## Mus musculus C1sa, Complement C1s-A subcomponent

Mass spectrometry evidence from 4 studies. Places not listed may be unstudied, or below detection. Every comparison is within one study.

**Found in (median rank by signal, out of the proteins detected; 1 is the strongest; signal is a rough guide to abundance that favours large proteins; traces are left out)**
sciatic nerve	rank 2700 of 6800 (2 studies, 2300 to 3000)

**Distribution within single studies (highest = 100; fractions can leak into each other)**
sciatic nerve 100, dorsal root ganglion 23

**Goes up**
DEN-induced tumor vs saline-treated liver [mitochondria isolated from liver of adult C3H/HeJ mice]: 4.7× (n=8)
DEN-induced tumor vs nontumor tissue of DEN-treated mice [mitochondria isolated from liver of adult C3H/HeJ mice]: 5.7× (n=9)

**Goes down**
Ndufs4 knockout vs non-targeting control [allograft tumors of mouse melanoma cells grown in C57BL/6 mice]: 2.2× (n=4)